# NADH dehydrogenase [ubiquinone] 1 beta subcomplex subunit 11, mitochondrial (NDUFB11), Homo sapiens (entries 1 to 233 of 699)

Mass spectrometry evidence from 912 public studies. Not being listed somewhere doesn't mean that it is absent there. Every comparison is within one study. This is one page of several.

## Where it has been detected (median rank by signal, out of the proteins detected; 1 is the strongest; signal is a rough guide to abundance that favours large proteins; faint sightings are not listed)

- occipital artery [#170 of 4200 (1 study)]
- interventricular septum [#210 of 5400 (1 study)]
- temporal artery [#180 of 4200 (1 study)]
- type 1 skeletal muscle fibers [#180 of 1900 (1 study)]
- type 2 skeletal muscle fibers [#180 of 1900 (1 study)]
- temporal cortex [#300 of 4800 (2 studies, 260 to 330)]
- Merkel cell carcinoma xenograft tumor (Homo sapiens with Mus musculus) [#470 of 11000 (1 study)]
- right atrial appendage [#300 of 3900 (1 study)]
- CD4+ CAR-T cells [#380 of 5100 (1 study)]
- soleus muscle [#430 of 4700 (2 studies, 300 to 550)]
- colon goblet cells [#510 of 6800 (1 study)]
- left ventricle [#450 of 5000 (5 studies, 240 to 910)]
- myocardium [#370 of 2800 (1 study)]
- OVSAHO cells [#510 of 5000 (1 study)]
- left ventricle myocardium [#380 of 2700 (3 studies, 230 to 450)]
- right ventricle myocardium [#390 of 2600 (1 study)]
- brainstem [#480 of 4000 (1 study)]
- SEM cells [#700 of 8100 (1 study)]
- transplanted colon organoids [#560 of 4700 (1 study)]
- jejunal enteroids [#670 of 6700 (1 study)]
- heart [#440 of 2800 (5 studies, 310 to 820)]
- colon organoids [#720 of 7500 (1 study)]
- KCNR cells [#820 of 8700 (1 study)]
- cardiac organoids [#640 of 5200 (2 studies, 400 to 880)]
- CD8+ CAR-T cells [#710 of 6400 (1 study)]
- heart left ventricle [#500 of 3100 (5 studies, 290 to 750)]
- substantia nigra [#510 of 3200 (2 studies, 510 to 520)]
- olfactory bulb [#530 of 3300 (1 study)]
- IMR-90 cells [#800 of 7500 (1 study)]
- Mast97 cells [#880 of 8700 (1 study)]
- MAST109 cells [#890 of 8700 (1 study)]
- mobilized peripheral blood CD34+ cells [#880 of 8300 (1 study)]
- KURAMOCHI cells [#730 of 5100 (1 study)]
- A2780 cells [#890 of 7300 (3 studies, 690 to 2200)]
- NIH:OVCAR-3 cells [#730 of 4900 (1 study)]
- leukemic stem/progenitor cells [#940 of 7800 (1 study)]
- CaOV3 cells [#760 of 5000 (1 study)]
- AMO-1 cells [#780 of 5300 (1 study)]
- skeletal muscle [#520 of 2300 (14 studies, middle half 380 to 880)]
- imBMEP-A cells [#660 of 3500 (1 study)]
- skeletal muscle fibers [#530 of 2300 (6 studies, 390 to 950)]
- urinary bladder [#750 of 4600 (1 study)]
- colorectal adenoma [#800 of 5200 (2 studies, 590 to 1000)]
- 143B cells [#750 of 4500 (1 study)]
- CD4+ T cells [#980 of 7700 (3 studies, 370 to 1600)]
- NB1 cells [#1100 of 8300 (2 studies, 930 to 1200)]
- cerebellum [#730 of 3700 (4 studies, 280 to 1200)]
- iPSC-derived cardiomyocytes [#830 of 4600 (6 studies, 740 to 1400)]
- HFF-1 cells [#900 of 5400 (3 studies, 540 to 2500)]
- myotubes [#860 of 4800 (1 study)]
- lung adenocarcinoma cells [#1000 of 7100 (2 studies, 650 to 1400)]
- IGROV1 cells [#910 of 5200 (1 study)]
- chronic lymphocytic leukemia cells [#800 of 3800 (3 studies, 430 to 2000)]
- neural stem cells [#1200 of 8400 (2 studies, 550 to 1800)]
- liver metastasis [#1100 of 7000 (1 study)]
- endothelial colony forming cells [#1200 of 8300 (1 study)]
- ES-2 cells [#960 of 4800 (1 study)]
- HMC3 cells [#1200 of 8100 (2 studies, 1200 to 1300)]
- hepatocyte spheroids [#790 of 3200 (1 study)]
- anterior lens capsule [#1000 of 5500 (1 study)]
- primary hepatocytes [#1000 of 5400 (2 studies, 690 to 1400)]
- pancreatic neuroendocrine neoplasm [#1200 of 7000 (1 study)]
- HSC-6 cells [#820 of 3200 (1 study)]
- prostate cancer organoids [#1200 of 7100 (1 study)]
- sensorimotor cortex [#820 of 3200 (1 study)]
- kidney endothelial cells [#1300 of 8500 (1 study)]
- liver endothelial cells [#1300 of 8400 (1 study)]
- cardiac endothelial cells [#1300 of 8400 (1 study)]
- iPSC-derived midbrain dopaminergic neurons [#1200 of 6800 (2 studies, 910 to 1500)]
- aortic endothelial cells [#1400 of 8600 (1 study)]
- lung endothelial cells [#1400 of 8500 (1 study)]
- RD cells [#1300 of 7700 (2 studies, 1100 to 1500)]
- HD-MB03 cells [#980 of 4300 (2 studies, 800 to 1200)]
- perirhinal cortex [#1100 of 4900 (1 study)]
- prostate cancer cells [#1400 of 8400 (2 studies, 790 to 2000)]
- HGEK-16 gingival keratinocytes [#850 of 3100 (1 study)]
- CuFi-5 cells [#940 of 3700 (1 study)]
- occipital cortex [#960 of 3800 (1 study)]
- cardiac microtissue [#900 of 3300 (1 study)]
- MOLM-13 cells [#1200 of 5800 (3 studies, 1000 to 2100)]
- jejunal mucosa [#1300 of 6400 (1 study)]
- HepAD38 cells [#1000 of 4400 (1 study)]
- A549-ACE2 cells (Homo sapiens with Severe acute respiratory syndrome-related coronavirus) [#1200 of 5700 (1 study)]
- brain endothelial cells [#1500 of 8500 (1 study)]
- oral squamous cell carcinoma tissue [#660 of 1700 (1 study)]
- SW480 cells [#1300 of 6700 (6 studies, 410 to 3900)]
- blastocyst [#1200 of 5800 (1 study)]
- T47D cells [#1100 of 4600 (6 studies, 730 to 3900)]
- differentiated neural progenitor cells [#1200 of 5900 (1 study)]
- middle temporal gyrus [#930 of 3200 (1 study)]
- parietal cortex [#1000 of 3700 (1 study)]
- MNT-1 cells [#1200 of 5800 (2 studies, 720 to 1800)]
- MV4-11 cells [#1300 of 6000 (5 studies, 910 to 1800)]
- SCC-25 cells [#940 of 3300 (1 study)]
- blood outgrowth endothelial cells [#1500 of 8300 (1 study)]
- left atrium [#1200 of 5300 (1 study)]
- 1BR3-hTERT cells [#1400 of 7400 (1 study)]
- H1299 cells [#1400 of 7300 (3 studies, 1300 to 4200)]
- HEK293 Flp-In cells [#1500 of 8400 (1 study)]
- Panc-1 cells [#1400 of 6600 (5 studies, 830 to 2700)]
- left atrial appendage [#800 of 2200 (1 study)]
- temporal lobe [#1000 of 3800 (1 study)]
- HGEK-16 gingival keratinocytes (Homo sapiens with Aggregatibacter aphrophilus with Aggregatibacter actinomycetemcomitans) [#980 of 3300 (1 study)]
- glioblastoma cells [#1200 of 5000 (6 studies, 680 to 4000)]
- MCF7 and T47D cells [#1500 of 7400 (1 study)]
- SK-MEL-2 cells [#1400 of 6600 (1 study)]
- MCF7 cells [#1300 of 5400 (20 studies, middle half 750 to 2600)]
- HEL cells [#1300 of 5500 (1 study)]
- cultured adipocytes [#1400 of 6000 (1 study)]
- HL-60 cells [#1300 of 5400 (3 studies, 1200 to 2000)]
- U-87 MG cells [#1200 of 4900 (2 studies, 120 to 2400)]
- platelets [#1100 of 3800 (2 studies)]
- SaOS-2 cells [#1300 of 5400 (2 studies, 340 to 2300)]
- HGEK-16 gingival keratinocytes (Homo sapiens with Aggregatibacter aphrophilus) [#1000 of 3300 (1 study)]
- brain [#1200 of 4300 (4 studies, 220 to 1900)]
- Huh7 xenograft tumor (Homo sapiens with Mus musculus) [#1200 of 4400 (1 study)]
- PEO1 cells [#1400 of 6300 (1 study)]
- NCI-H292 cells [#1400 of 6000 (1 study)]
- cerebral cortex [#1400 of 5500 (4 studies, 540 to 2600)]
- ReN-derived astrocytes [#880 of 2300 (1 study)]
- amniotic fluid cells [#950 of 2700 (1 study)]
- HEK293 cells [#1500 of 6800 (32 studies, middle half 1100 to 2000)]
- AML cells [#1400 of 5400 (2 studies, 1100 to 1600)]
- OCI-AML2 cells [#1400 of 5200 (2 studies, 1100 to 1600)]
- synovial membrane [#1600 of 7000 (1 study)]
- peripheral blood mononuclear cells [#1400 of 5900 (5 studies, 810 to 3300)]
- muscle-tendon tissue [#1000 of 3000 (1 study)]
- NCI-H1975 cells [#1700 of 7900 (1 study)]
- MEG-01 cells [#1600 of 7300 (2 studies, 610 to 2600)]
- mammary xenograft tumor (Homo sapiens with Mus musculus) [#1700 of 8100 (1 study)]
- iPSC-derived macrophages [#1200 of 3700 (3 studies, 410 to 1900)]
- colon [#1300 of 4400 (4 studies, 460 to 2600)]
- skin fibroblasts [#1300 of 4500 (5 studies, 940 to 3300)]
- SGBS preadipocytes [#980 of 2600 (1 study)]
- kidney [#1200 of 3800 (4 studies, 580 to 2100)]
- peripheral blood AML blasts [#1400 of 5500 (1 study)]
- tumor [#1600 of 6200 (1 study)]
- HAP1 cells [#1700 of 7100 (8 studies, middle half 1200 to 1900)]
- PSN1 cells [#1900 of 8900 (1 study)]
- OPM-2 cells [#1800 of 8100 (1 study)]
- pancreatic β-like cell spheroids [#960 of 2400 (1 study)]
- neural progenitor cells [#1700 of 7300 (3 studies, 1400 to 2900)]
- BE(2)-C cells [#1700 of 7400 (1 study)]
- gastric cancer cell lines [#1800 of 7500 (1 study)]
- prostate tumor orthograft (Homo sapiens with Mus musculus) [#1100 of 3000 (1 study)]
- HUVEC [#1800 of 7500 (4 studies, 710 to 1900)]
- colorectal tumor [#1700 of 7000 (2 studies, 1100 to 2300)]
- Calu-3 cells [#1800 of 7400 (2 studies, 1100 to 2400)]
- pancreas [#1500 of 5400 (4 studies, 580 to 1900)]
- prefrontal cortex [#1500 of 5000 (2 studies, 550 to 2400)]
- MIA PaCa-2 cells [#1500 of 5600 (10 studies, middle half 990 to 2200)]
- A431 cells [#1900 of 7900 (3 studies, 1600 to 4300)]
- glioblastoma primary cells [#1200 of 3200 (1 study)]
- HT-1080 cells [#1600 of 6200 (4 studies, 740 to 2000)]
- ileal surface epithelium [#680 of 1100 (1 study)]
- stratum corneum [#1200 of 3500 (1 study)]
- right atrium [#1500 of 5200 (2 studies, 1200 to 1800)]
- iPSC-derived dopaminergic neurons [#2000 of 8800 (1 study)]
- olfactory mucosa [#1200 of 3300 (1 study)]
- WM239A cells [#1800 of 7200 (1 study)]
- adrenal gland [#1600 of 5600 (2 studies, 1000 to 2200)]
- intestinal organoid monolayers (Homo sapiens with microbial community) [#1700 of 6300 (1 study)]
- sperm [#1400 of 4500 (6 studies, 850 to 2000)]
- A673 cells [#1600 of 5900 (2 studies, 1600 to 1700)]
- nasal epithelium ALI culture (Homo sapiens with Severe acute respiratory syndrome coronavirus 2) [#1400 of 4300 (1 study)]
- LP-1 cells [#1900 of 8100 (1 study)]
- OMM2.5 cells [#1200 of 3400 (1 study)]
- Huh7 cells [#1800 of 7400 (8 studies, middle half 1300 to 3000)]
- AGS cells [#1600 of 5300 (3 studies, 1200 to 2100)]
- OMM2.3 cells [#1200 of 3300 (1 study)]
- HepG2 cells [#1700 of 6400 (18 studies, middle half 1200 to 2100)]
- head and neck squamous cell carcinoma tumor [#2100 of 9200 (1 study)]
- HT-29 cells [#2000 of 8300 (4 studies, 520 to 2500)]
- SH-SY5Y cells [#1900 of 7500 (13 studies, middle half 1500 to 2200)]
- THP-1 cells [#1700 of 5900 (11 studies, middle half 1300 to 2300)]
- SNU-C5 cells (Homo sapiens with Escherichia coli) [#2100 of 9100 (1 study)]
- MCF10A cells [#1700 of 6000 (8 studies, middle half 1000 to 2100)]
- fibroblasts [#1700 of 5700 (6 studies, 1100 to 3600)]
- iPSC-derived neuronal cells [#1900 of 7600 (1 study)]
- nasal epithelium ALI culture [#1400 of 4300 (1 study)]
- rectal cancer [#1400 of 4000 (1 study)]
- motor cortex [#1200 of 3000 (1 study)]
- BLM cells [#1900 of 7700 (1 study)]
- NCI-H2030 cells [#1700 of 5600 (2 studies, 1400 to 2000)]
- HaCaT cells [#1700 of 6200 (4 studies, 800 to 2800)]
- iPSC-derived cardiomyocyte differentiation culture [#1500 of 4400 (1 study)]
- hepatocytes [#1400 of 3800 (6 studies, 1100 to 2700)]
- hCMEC/D3 cells [#1700 of 5500 (2 studies, 1500 to 1800)]
- MOLT-4 cells [#1800 of 6100 (1 study)]
- neuroblastoma cells [#1200 of 2700 (2 studies, 410 to 1900)]
- induced neurons [#1900 of 6700 (4 studies, 740 to 2500)]
- dorsolateral prefrontal cortex [#1200 of 2800 (1 study)]
- Ramos cells [#1800 of 6600 (3 studies, 790 to 3400)]
- SIG-M5 cells [#1700 of 5800 (1 study)]
- high-grade glioma [#1500 of 4600 (1 study)]
- liver [#1600 of 4800 (16 studies, middle half 1100 to 1900)]
- SNU-C5 cells [#2100 of 8000 (1 study)]
- Mono-Mac-6 cells [#1800 of 6000 (1 study)]
- A549 cells (Homo sapiens with Severe acute respiratory syndrome coronavirus 2) [#1700 of 5500 (2 studies, 1500 to 2000)]
- patient-derived tumoroids [#1900 of 6600 (1 study)]
- lung tumor [#1900 of 6800 (2 studies, 1800 to 2100)]
- A549 cells [#1900 of 6300 (21 studies, middle half 980 to 3000)]
- hTERT-BJ-5ta fibroblasts [#1100 of 2300 (1 study)]
- MUTZ-3 cells [#1500 of 4200 (1 study)]
- 2-cell embryo [#1900 of 6100 (1 study)]
- cultured cancer cells [#2200 of 8300 (1 study)]
- U2OS cells [#1900 of 6000 (12 studies, middle half 1400 to 2700)]
- EBC-1 cells [#2000 of 7100 (1 study)]
- OCI-AML5 cells [#1800 of 5900 (1 study)]
- U251 cells [#2000 of 6600 (2 studies, 1200 to 2700)]
- RPTEC/TERT1 cells [#1500 of 4000 (1 study)]
- MM.1S cells [#1800 of 5600 (8 studies, middle half 1300 to 2500)]
- T cells [#1300 of 3000 (5 studies, 1200 to 1700)]
- RPMI-8226 cells [#1900 of 6200 (2 studies, 1400 to 2400)]
- SNU-387 cells [#1900 of 6300 (2 studies, 1200 to 2700)]
- DKFZ-BT66 cells [#1800 of 5700 (1 study)]
- germinal vesicle oocytes [#1900 of 6000 (1 study)]
- umbilical vein endothelial cells [#1900 of 5900 (3 studies, 1400 to 3900)]
- N/TERT-1 keratinocytes [#2000 of 6900 (1 study)]
- PL-21 cells [#1900 of 5700 (1 study)]
- JHOC-5 cells [#2000 of 6900 (2 studies, 700 to 3400)]
- SK-MEL-147 cells [#2200 of 8000 (1 study)]
- memory T cells [#1800 of 5500 (1 study)]
- Kasumi-1 cells [#1800 of 5200 (2 studies, 1300 to 2300)]
- dermal microvascular endothelial cells [#2000 of 6700 (2 studies, 800 to 3300)]
- KG-1 cells [#1900 of 6000 (1 study)]
- brown adipocytes [#1400 of 3100 (1 study)]
- iPSC-derived neurons [#2200 of 7500 (2 studies, 870 to 3500)]
- colon submucosa/wall [#1400 of 3000 (1 study)]
- LS180 cells [#2600 of 11000 (1 study)]
- THP-1 cells (Homo sapiens with Semliki Forest virus) [#1800 of 4900 (1 study)]
- frontal cortex [#1600 of 3900 (2 studies, 620 to 2600)]
- 22Rv1 cells [#1800 of 5200 (7 studies, 440 to 3600)]